5578206 – Peptidyl-prolyl cis-trans isomerase in Aedes aegypti [Q17FA3]

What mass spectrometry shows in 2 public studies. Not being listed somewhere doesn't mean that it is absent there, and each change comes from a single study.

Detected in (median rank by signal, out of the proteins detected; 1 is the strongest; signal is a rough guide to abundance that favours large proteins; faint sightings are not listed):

- testis (Aedes aegypti with Wolbachia pipientis) [rank 810 of 2400 (1 study)]
- embryo (Aedes aegypti with Wolbachia pipientis) [rank 550 of 1000 (1 study)]
- Aag-2 cells [rank 910 of 1400 (1 study)]